== Akkermansia muciniphila Carbamoyl phosphate synthase large chain (carB) [B2UPH5] ==

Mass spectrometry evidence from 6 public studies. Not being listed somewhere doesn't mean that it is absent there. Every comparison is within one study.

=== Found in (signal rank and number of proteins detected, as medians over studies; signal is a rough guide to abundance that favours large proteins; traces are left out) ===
* cultured cells — rank 290 of 1400 (4 studies, 100 to 620)
* feces (Mus musculus with Bacteroides caecimuris with Akkermansia muciniphila) — rank 1700 of 3900 (1 study)

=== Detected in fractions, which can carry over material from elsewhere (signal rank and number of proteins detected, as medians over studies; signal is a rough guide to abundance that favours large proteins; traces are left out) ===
* cultured cells, EV-free supernatant — rank 89 of 1000 (1 study)
* cultured cells, extracellular vesicles — rank 280 of 1200 (1 study)

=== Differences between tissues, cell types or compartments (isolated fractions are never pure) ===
* extracellular vesicles vs EV-free supernatant — secreted fractions of Akkermansia muciniphila culture medium — 5.8x lower (n=3)